## MRPS21 28S ribosomal protein S21, mitochondrial in Sus scrofa

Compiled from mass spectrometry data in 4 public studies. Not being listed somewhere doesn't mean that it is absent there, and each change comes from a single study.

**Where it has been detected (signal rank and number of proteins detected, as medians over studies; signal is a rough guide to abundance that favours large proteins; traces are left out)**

• anterior pituitary cells	#3200 of 6400 (1 study)
• pancreatic ductal organoids	#4400 of 8300 (1 study)
• pancreas	#4700 of 6900 (1 study)

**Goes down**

• backfat of Ningxiang barrow pigs; 360 days vs 60 days of age: 1.3x (n=3)